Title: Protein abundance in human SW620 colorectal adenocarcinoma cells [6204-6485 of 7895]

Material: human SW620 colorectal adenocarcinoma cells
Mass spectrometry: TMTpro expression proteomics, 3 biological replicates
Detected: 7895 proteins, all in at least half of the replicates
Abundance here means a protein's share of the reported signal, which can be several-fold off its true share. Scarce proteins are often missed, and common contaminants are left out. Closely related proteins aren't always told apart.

rank	symbol	protein_id	protein_name	share (ppm)
6204	CWC25	Q9NXE8	Pre-mRNA-splicing factor CWC25 homolog	4.2
6205	CBX2	Q14781	Chromobox protein homolog 2	4.2
6206	VLDLR	P98155	Very low-density lipoprotein receptor	4.2
6207	ZNF131	P52739	Zinc finger protein 131	4.2
6208	TMED8	Q6PL24	Protein TMED8	4.2
6209	EAPP	Q56P03	E2F-associated phosphoprotein	4.2
6210	PIGX	Q8TBF5	GPI alpha-1,4-mannosyltransferase I, stabilizing subunit	4.2
6211	MED11	Q9P086	Mediator of RNA polymerase II transcription subunit 11	4.2
6212	PIK3CA	P42336	Phosphatidylinositol 4,5-bisphosphate 3-kinase catalytic subunit alpha isoform	4.2
6213	GMFG	O60234	Glia maturation factor gamma	4.2
6214	CASTOR2	A6NHX0	Cytosolic arginine sensor for mTORC1 subunit 2	4.2
6215	NRF1	Q16656	Nuclear respiratory factor 1	4.1
6216	CLIC3	O95833	Chloride intracellular channel protein 3	4.1
6217	GORASP1	Q9BQQ3	Golgi reassembly-stacking protein 1	4.1
6218	HASPIN	Q8TF76	Serine/threonine-protein kinase haspin	4.1
6219	PACC1	Q9H813	Proton-activated chloride channel	4.1
6220	SURF4	O15260	Surfeit locus protein 4	4.1
6221	KBTBD6	Q86V97	Kelch repeat and BTB domain-containing protein 6	4.1
6222	ZBTB40	Q9NUA8	Zinc finger and BTB domain-containing protein 40	4.1
6223	SMPD2	O60906	Sphingomyelin phosphodiesterase 2	4.1
6224	CXXC5	Q7LFL8	CXXC-type zinc finger protein 5	4.1
6225	LRP8	Q14114	Low-density lipoprotein receptor-related protein 8	4.1
6226	MAN1A2	O60476	Mannosyl-oligosaccharide 1,2-alpha-mannosidase IB	4.1
6227	ZMAT5	Q9UDW3	Zinc finger matrin-type protein 5	4.1
6228	GPR108	Q9NPR9	Protein GPR108	4.1
6229	TMEM237	Q96Q45	Transmembrane protein 237	4.1
6230	GBA2	Q9HCG7	Non-lysosomal glucosylceramidase	4.1
6231	JAGN1	Q8N5M9	Protein jagunal homolog 1	4.1
6232	RNF141	Q8WVD5	RING finger protein 141	4.1
6233	FBXW9	Q5XUX1	F-box/WD repeat-containing protein 9	4.1
6234	LRFN4	Q6PJG9	Leucine-rich repeat and fibronectin type-III domain-containing protein 4	4.1
6235	SLC2A6	Q9UGQ3	Solute carrier family 2, facilitated glucose transporter member 6	4.1
6236	RAD17	O75943	Cell cycle checkpoint protein RAD17	4.1
6237	ITPKA	P23677	Inositol-trisphosphate 3-kinase A	4.1
6238	WASF3	Q9UPY6	Actin-binding protein WASF3	4.1
6239	ABAT	P80404	4-aminobutyrate aminotransferase, mitochondrial	4.1
6240	AGO3	Q9H9G7	Protein argonaute-3	4.1
6241	SLC27A3	Q5K4L6	Long-chain fatty acid transport protein 3	4.1
6242	RBFOX2	O43251	RNA binding protein fox-1 homolog 2	4.1
6243	VKORC1	Q9BQB6	Vitamin K epoxide reductase complex subunit 1	4.1
6244	DSCC1	Q9BVC3	Sister chromatid cohesion protein DCC1	4.1
6245	NCAM1	P13591	Neural cell adhesion molecule 1	4.1
6246	RAB6C	Q9H0N0	Ras-related protein Rab-6C	4.1
6247	DVL3	Q92997	Segment polarity protein dishevelled homolog DVL-3	4.1
6248	C1orf50	Q9BV19	Uncharacterized protein C1orf50	4.1
6249	PDK2	Q15119	[Pyruvate dehydrogenase (acetyl-transferring)] kinase isozyme 2, mitochondrial	4.1
6250	BACE2	Q9Y5Z0	Beta-secretase 2	4.1
6251	CENPI	Q92674	Centromere protein I	4.1
6252	B4GALT7	Q9UBV7	Beta-1,4-galactosyltransferase 7	4
6253	NUP42	O15504	Nucleoporin NUP42	4
6254	RAB33B	Q9H082	Ras-related protein Rab-33B	4
6255	PIGG	Q5H8A4	GPI ethanolamine phosphate transferase 2, catalytic subunit	4
6256	TMEM97	Q5BJF2	Sigma intracellular receptor 2	4
6257	ARPP19	P56211	cAMP-regulated phosphoprotein 19	4
6258	RIMBP2	O15034	RIMS-binding protein 2	4
6259	PCGF6	Q9BYE7	Polycomb group RING finger protein 6	4
6260	UBE2G2	P60604	Ubiquitin-conjugating enzyme E2 G2	4
6261	SPTB	P11277	Spectrin beta chain, erythrocytic	4
6262	LZTS2	Q9BRK4	Leucine zipper putative tumor suppressor 2	4
6263	AMT	P48728	Aminomethyltransferase, mitochondrial	4
6264	ISCA2	Q86U28	Iron-sulfur cluster assembly 2 homolog, mitochondrial	4
6265	LMBRD2	Q68DH5	G-protein coupled receptor-associated protein LMBRD2	4
6266	NEIL2	Q969S2	Endonuclease 8-like 2	4
6267	MUS81	Q96NY9	Structure-specific endonuclease subunit MUS81	4
6268	PTCD2	Q8WV60	Pentatricopeptide repeat-containing protein 2, mitochondrial	4
6269	EPC2	Q52LR7	Enhancer of polycomb homolog 2	4
6270	B3GNT2	Q9NY97	N-acetyllactosaminide beta-1,3-N-acetylglucosaminyltransferase 2	4
6271	GNAO1	P09471	Guanine nucleotide-binding protein G(o) subunit alpha	4
6272	KIAA2013	Q8IYS2	Uncharacterized protein KIAA2013	4
6273	LRIF1	Q5T3J3	Ligand-dependent nuclear receptor-interacting factor 1	4
6274	CINP	Q9BW66	Cyclin-dependent kinase 2-interacting protein	3.9
6275	RBM4B	Q9BQ04	RNA-binding protein 4B	3.9
6276	ARHGDIB	P52566	Rho GDP-dissociation inhibitor 2	3.9
6277	PIGK	Q92643	GPI-anchor transamidase	3.9
6278	SARDH	Q9UL12	Sarcosine dehydrogenase, mitochondrial	3.9
6279	TMEM9B	Q9NQ34	Transmembrane protein 9B	3.9
6280	ITM2B	Q9Y287	Integral membrane protein 2B	3.9
6281	UBL7	Q96S82	Ubiquitin-like protein 7	3.9
6282	MTHFS	P49914	5-formyltetrahydrofolate cyclo-ligase	3.9
6283	FRMD8	Q9BZ67	FERM domain-containing protein 8	3.9
6284	LMF2	Q9BU23	Lipase maturation factor 2	3.9
6285	CRYBG1	Q9Y4K1	Beta/gamma crystallin domain-containing protein 1	3.9
6286	KDM8	Q8N371	Bifunctional peptidase and arginyl-hydroxylase JMJD5	3.9
6287	ZNF618	Q5T7W0	Zinc finger protein 618	3.9
6288	NCK2	O43639	Cytoplasmic protein NCK2	3.9
6289	MYRF	Q9Y2G1	Myelin regulatory factor	3.9
6290	ZFP1	Q6P2D0	Zinc finger protein 1 homolog	3.9
6291	DVL1	O14640	Segment polarity protein dishevelled homolog DVL-1	3.9
6292	SKA1	Q96BD8	SKA complex subunit 1	3.9
6293	KRIT1	O00522	Krev interaction trapped protein 1	3.9
6294	MED31	Q9Y3C7	Mediator of RNA polymerase II transcription subunit 31	3.9
6295	AP5Z1	O43299	AP-5 complex subunit zeta-1	3.9
6296	ZNF503	Q96F45	Zinc finger protein 503	3.9
6297	AP1M2	Q9Y6Q5	AP-1 complex subunit mu-2	3.9
6298	ZFX	P17010	Zinc finger X-chromosomal protein	3.9
6299	GNB3	P16520	Guanine nucleotide-binding protein G(I)/G(S)/G(T) subunit beta-3	3.9
6300	CSPP1	Q1MSJ5	Centrosome and spindle pole-associated protein 1	3.9
6301	LRP5	O75197	Low-density lipoprotein receptor-related protein 5	3.9
6302	AHDC1	Q5TGY3	Transcription factor Gibbin	3.8
6303	ALAS1	P13196	5-aminolevulinate synthase, non-specific, mitochondrial	3.8
6304	CLU	P10909	Clusterin	3.8
6305	ELF2	Q15723	ETS-related transcription factor Elf-2	3.8
6306	AGFG2	O95081	Arf-GAP domain and FG repeat-containing protein 2	3.8
6307	TLE5	Q08117	TLE family member 5	3.8
6308	FAM118A	Q9NWS6	Protein FAM118A	3.8
6309	PTP4A1	Q93096	Protein tyrosine phosphatase type IVA 1	3.8
6310	GRPEL2	Q8TAA5	GrpE protein homolog 2, mitochondrial	3.8
6311	SBF2	Q86WG5	Myotubularin-related protein 13	3.8
6312	IGSF8	Q969P0	Immunoglobulin superfamily member 8	3.8
6313	BCL2L15	Q5TBC7	Bcl-2-like protein 15	3.8
6314	TXLNB	Q8N3L3	Beta-taxilin	3.8
6315	PLOD2	O00469	Procollagen-lysine,2-oxoglutarate 5-dioxygenase 2	3.8
6316	LIX1L	Q8IVB5	LIX1-like protein	3.8
6317	UBE2D2	P62837	Ubiquitin-conjugating enzyme E2 D2	3.8
6318	OGFOD2	Q6N063	2-oxoglutarate and iron-dependent oxygenase domain-containing protein 2	3.8
6319	DOCK1	Q14185	Dedicator of cytokinesis protein 1	3.8
6320	FAM83F	Q8NEG4	Protein FAM83F	3.8
6321	MSLN	Q13421	Mesothelin	3.8
6322	TPK1	Q9H3S4	Thiamine pyrophosphokinase 1	3.8
6323	NDUFV3	P56181	NADH dehydrogenase [ubiquinone] flavoprotein 3, mitochondrial	3.8
6324	ING5	Q8WYH8	Inhibitor of growth protein 5	3.8
6325	SELENOI	Q9C0D9	Ethanolaminephosphotransferase 1	3.8
6326	VPS35L	Q7Z3J2	VPS35 endosomal protein-sorting factor-like	3.8
6327	S100A9	P06702	Protein S100-A9	3.8
6328	CST1	P01037	Cystatin-SN	3.8
6329	CDIPT	O14735	CDP-diacylglycerol--inositol 3-phosphatidyltransferase	3.7
6330	TCEAL1	Q15170	Transcription elongation factor A protein-like 1	3.7
6331	POC1A	Q8NBT0	POC1 centriolar protein homolog A	3.7
6332	POLE2	P56282	DNA polymerase epsilon subunit 2	3.7
6333	MSRB3	Q8IXL7	Methionine-R-sulfoxide reductase B3	3.7
6334	CTNNBIP1	Q9NSA3	Beta-catenin-interacting protein 1	3.7
6335	ALKBH2	Q6NS38	DNA oxidative demethylase ALKBH2	3.7
6336	NEO1	Q92859	Neogenin	3.7
6337	SLC20A2	Q08357	Sodium-dependent phosphate transporter 2	3.7
6338	PRDM2	Q13029	PR domain zinc finger protein 2	3.7
6339	ROBO2	Q9HCK4	Roundabout homolog 2	3.7
6340	RTN1	Q16799	Reticulon-1	3.7
6341	LRRC8E	Q6NSJ5	Volume-regulated anion channel subunit LRRC8E	3.7
6342	ANKRD11	Q6UB99	Ankyrin repeat domain-containing protein 11	3.7
6343	BSDC1	Q9NW68	BSD domain-containing protein 1	3.7
6344	SYTL1	Q8IYJ3	Synaptotagmin-like protein 1	3.7
6345	ZNF738	Q8NE65	Zinc finger protein 738	3.7
6346	KDM1B	Q8NB78	Lysine-specific histone demethylase 2	3.7
6347	SCD5	Q86SK9	Stearoyl-CoA desaturase 5	3.7
6348	CST5	P28325	Cystatin-D	3.7
6349	WASL	O00401	Actin nucleation-promoting factor WASL	3.6
6350	ID1	P41134	DNA-binding protein inhibitor ID-1	3.6
6351	EIF2AK1	Q9BQI3	Eukaryotic translation initiation factor 2-alpha kinase 1	3.6
6352	KLHL25	Q9H0H3	Kelch-like protein 25	3.6
6353	MANBAL	Q9NQG1	Protein MANBAL	3.6
6354	MICALL2	Q8IY33	MICAL-like protein 2	3.6
6355	SLC25A15	Q9Y619	Mitochondrial ornithine transporter 1	3.6
6356	EDRF1	Q3B7T1	Erythroid differentiation-related factor 1	3.6
6357	PANK3	Q9H999	Pantothenate kinase 3	3.6
6358	ZNF444	Q8N0Y2	Zinc finger protein 444	3.6
6359	USF1	P22415	Upstream stimulatory factor 1	3.6
6360	PTEN	P60484	Phosphatidylinositol 3,4,5-trisphosphate 3-phosphatase and dual-specificity protein phosphatase PTEN	3.6
6361	ARV1	Q9H2C2	Protein ARV1	3.6
6362	TTC21B	Q7Z4L5	Tetratricopeptide repeat protein 21B	3.6
6363	ERCC8	Q13216	DNA excision repair protein ERCC-8	3.6
6364	ZNF749	O43361	Zinc finger protein 749	3.6
6365	AP5S1	Q9NUS5	AP-5 complex subunit sigma-1	3.6
6366	SIRT6	Q8N6T7	NAD-dependent protein deacylase sirtuin-6	3.6
6367	TEPSIN	Q96N21	AP-4 complex accessory subunit Tepsin	3.6
6368	SRF	P11831	Serum response factor	3.6
6369	SIGIRR	Q6IA17	Single Ig IL-1-related receptor	3.6
6370	POTEKP	Q9BYX7	Putative beta-actin-like protein 3	3.6
6371	DERL1	Q9BUN8	Derlin-1	3.6
6372	FANCA	O15360	Fanconi anemia group A protein	3.6
6373	RBL1	P28749	Retinoblastoma-like protein 1	3.6
6374	R3HCC1	Q9Y3T6	R3H and coiled-coil domain-containing protein 1	3.6
6375	CDR2L	Q86X02	Cerebellar degeneration-related protein 2-like	3.6
6376	RNF220	Q5VTB9	E3 ubiquitin-protein ligase RNF220	3.6
6377	ATPSCKMT	Q6P4H8	ATP synthase subunit C lysine N-methyltransferase	3.6
6378	DNAJC15	Q9Y5T4	DnaJ homolog subfamily C member 15	3.6
6379	USP33	Q8TEY7	Ubiquitin carboxyl-terminal hydrolase 33	3.6
6380	AGGF1	Q8N302	Angiogenic factor with G patch and FHA domains 1	3.5
6381	NT5E	P21589	5'-nucleotidase	3.5
6382	ZNF48	Q96MX3	Zinc finger protein 48	3.5
6383	SCAI	Q8N9R8	Protein SCAI	3.5
6384	VPS13D	Q5THJ4	Intermembrane lipid transfer protein VPS13D	3.5
6385	COMMD5	Q9GZQ3	COMM domain-containing protein 5	3.5
6386	FOSL1	P15407	Fos-related antigen 1	3.5
6387	KCTD2	Q14681	BTB/POZ domain-containing protein KCTD2	3.5
6388	CENPP	Q6IPU0	Centromere protein P	3.5
6389	WIPF2	Q8TF74	WAS/WASL-interacting protein family member 2	3.5
6390	CKMT2	P17540	Creatine kinase S-type, mitochondrial	3.5
6391	MIS18BP1	Q6P0N0	Mis18-binding protein 1	3.5
6392	SUMO3	P55854	Small ubiquitin-related modifier 3	3.5
6393	AKIRIN2	Q53H80	Akirin-2	3.5
6394	BAHD1	Q8TBE0	Bromo adjacent homology domain-containing 1 protein	3.5
6395	UNC119	Q13432	Protein unc-119 homolog A	3.5
6396	PEX7	O00628	Peroxisomal targeting signal 2 receptor	3.5
6397	TTC12	Q9H892	Tetratricopeptide repeat protein 12	3.5
6398	MAPDA	Q6DHV7	N6-Methyl-AMP deaminase	3.5
6399	PTPN3	P26045	Tyrosine-protein phosphatase non-receptor type 3	3.5
6400	ADIRF	Q15847	Adipogenesis regulatory factor	3.5
6401	FAM200C	Q8IZ13	Protein FAM200C	3.5
6402	HID1	Q8IV36	Protein HID1	3.5
6403	NUS1	Q96E22	Dehydrodolichyl diphosphate synthase complex subunit NUS1	3.5
6404	ACSL5	Q9ULC5	Long-chain-fatty-acid--CoA ligase 5	3.5
6405	PARP4	Q9UKK3	Protein mono-ADP-ribosyltransferase PARP4	3.5
6406	TET2	Q6N021	Methylcytosine dioxygenase TET2	3.5
6407	PITX1	P78337	Pituitary homeobox 1	3.5
6408	NPRL3	Q12980	GATOR1 complex protein NPRL3	3.5
6409	CGNL1	Q0VF96	Cingulin-like protein 1	3.5
6410	RWDD2B	P57060	RWD domain-containing protein 2B	3.4
6411	ARRDC1	Q8N5I2	Arrestin domain-containing protein 1	3.4
6412	ZFYVE9	O95405	Zinc finger FYVE domain-containing protein 9	3.4
6413	SEC22A	Q96IW7	Vesicle-trafficking protein SEC22a	3.4
6414	PDSS1	Q5T2R2	All trans-polyprenyl-diphosphate synthase PDSS1	3.4
6415	PDE8A	O60658	High affinity cAMP-specific and IBMX-insensitive 3',5'-cyclic phosphodiesterase 8A	3.4
6416	VAMP2	P63027	Vesicle-associated membrane protein 2	3.4
6417	MUC13	Q9H3R2	Mucin-13	3.4
6418	CTAGE1	Q96RT6	cTAGE family member 2	3.4
6419	DOCK4	Q8N1I0	Dedicator of cytokinesis protein 4	3.4
6420	TFPT	P0C1Z6	TCF3 fusion partner	3.4
6421	CDKN3	Q16667	Cyclin-dependent kinase inhibitor 3	3.4
6422	GPBP1L1	Q9HC44	Vasculin-like protein 1	3.4
6423	JAK1	P23458	Tyrosine-protein kinase JAK1	3.4
6424	ANTXR1	Q9H6X2	Anthrax toxin receptor 1	3.4
6425	ASPM	Q8IZT6	Abnormal spindle-like microcephaly-associated protein	3.4
6426	LRRC8D	Q7L1W4	Volume-regulated anion channel subunit LRRC8D	3.4
6427	ERBB2	P04626	Receptor tyrosine-protein kinase erbB-2	3.4
6428	CABLES1	Q8TDN4	CDK5 and ABL1 enzyme substrate 1	3.4
6429	TTC13	Q8NBP0	Tetratricopeptide repeat protein 13	3.4
6430	TSC1	Q92574	Hamartin	3.4
6431	ARHGEF10L	Q9HCE6	Rho guanine nucleotide exchange factor 10-like protein	3.4
6432	SLC9A7	Q96T83	Sodium/hydrogen exchanger 7	3.4
6433	DNAJB2	P25686	DnaJ homolog subfamily B member 2	3.4
6434	TIMP1	P01033	Metalloproteinase inhibitor 1	3.4
6435	PRKAG2	Q9UGJ0	5'-AMP-activated protein kinase subunit gamma-2	3.4
6436	PIAS2	O75928	E3 SUMO-protein ligase PIAS2	3.4
6437	BMI1	P35226	Polycomb complex protein BMI-1	3.3
6438	LGALS9	O00182	Galectin-9	3.3
6439	MRNIP	Q6NTE8	MRN complex-interacting protein	3.3
6440	ZNF580	Q9UK33	Zinc finger protein 580	3.3
6441	MFSD9	Q8NBP5	Major facilitator superfamily domain-containing protein 9	3.3
6442	NKAPD1	Q6ZUT1	Uncharacterized protein NKAPD1	3.3
6443	PPP1R3D	O95685	Protein phosphatase 1 regulatory subunit 3D	3.3
6444	FSD1	Q9BTV5	Fibronectin type III and SPRY domain-containing protein 1	3.3
6445	FAM120B	Q96EK7	Constitutive coactivator of peroxisome proliferator-activated receptor gamma	3.3
6446	SMYD4	Q8IYR2	Protein-lysine N-methyltransferase SMYD4	3.3
6447	JUNB	P17275	Transcription factor JunB	3.3
6448	HSD11B2	P80365	11-beta-hydroxysteroid dehydrogenase type 2	3.3
6449	PNPLA8	Q9NP80	Calcium-independent phospholipase A2-gamma	3.3
6450	BCL2L2	Q92843	Bcl-2-like protein 2	3.3
6451	ANKH	Q9HCJ1	Mineralization regulator ANKH	3.3
6452	KDM3A	Q9Y4C1	Lysine-specific demethylase 3A	3.3
6453	TLCD3A	Q8TBR7	TLC domain-containing protein 3A	3.3
6454	TTC3	P53804	E3 ubiquitin-protein ligase TTC3	3.3
6455	VOPP1	Q96AW1	WW domain binding protein VOPP1	3.3
6456	CENPT	Q96BT3	Centromere protein T	3.3
6457	BTRC	Q9Y297	F-box/WD repeat-containing protein 1A	3.3
6458	GPN2	Q9H9Y4	GPN-loop GTPase 2	3.3
6459	PI4K2B	Q8TCG2	Phosphatidylinositol 4-kinase type 2-beta	3.3
6460	RILPL1	Q5EBL4	RILP-like protein 1	3.3
6461	EPS8L1	Q8TE68	Epidermal growth factor receptor kinase substrate 8-like protein 1	3.2
6462	WDR20	Q8TBZ3	WD repeat-containing protein 20	3.2
6463	IFIH1	Q9BYX4	Interferon-induced helicase C domain-containing protein 1	3.2
6464	PADI1	Q9ULC6	Protein-arginine deiminase type-1	3.2
6465	ANK2	Q01484	Ankyrin-2	3.2
6466	ZFP30	Q9Y2G7	Zinc finger protein 30 homolog	3.2
6467	HEXD	Q8WVB3	Hexosaminidase D	3.2
6468	DCAF12	Q5T6F0	DDB1- and CUL4-associated factor 12	3.2
6469	ALG12	Q9BV10	Dol-P-Man:Man(7)GlcNAc(2)-PP-Dol alpha-1,6-mannosyltransferase	3.2
6470	TMEM131	Q92545	Transmembrane protein 131	3.2
6471	EVI5	O60447	Ecotropic viral integration site 5 protein homolog	3.2
6472	S100A8	P05109	Protein S100-A8	3.2
6473	MTO1	Q9Y2Z2	5-taurinomethyluridine-[tRNA] synthase subunit MTO1, mitochondrial	3.2
6474	CYLD	Q9NQC7	Ubiquitin carboxyl-terminal hydrolase CYLD	3.2
6475	B3GNT3	Q9Y2A9	N-acetyllactosaminide beta-1,3-N-acetylglucosaminyltransferase 3	3.2
6476	CDC42EP3	Q9UKI2	Cdc42 effector protein 3	3.2
6477	RMI1	Q9H9A7	RecQ-mediated genome instability protein 1	3.2
6478	GRAMD1A	Q96CP6	Protein Aster-A	3.2
6479	MZT2A	Q6P582	Mitotic-spindle organizing protein 2A	3.2
6480	FAM221A	A4D161	Protein FAM221A	3.2
6481	GAL	P22466	Galanin peptides	3.2
6482	SPOP	O43791	Speckle-type POZ protein	3.2
6483	NXT1	Q9UKK6	NTF2-related export protein 1	3.2
6484	EEF1AKMT4	P0DPD7	EEF1A lysine methyltransferase 4	3.2
6485	MPC2	O95563	Mitochondrial pyruvate carrier 2	3.2